Title: TG 12:0_16:1_16:1

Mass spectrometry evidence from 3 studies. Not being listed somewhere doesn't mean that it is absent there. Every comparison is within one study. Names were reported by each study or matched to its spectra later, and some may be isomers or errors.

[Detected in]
* bone (Homo sapiens)  1 study
* MIA PaCa-2 cells (Homo sapiens)  1 study
* blood plasma (Homo sapiens)  1 study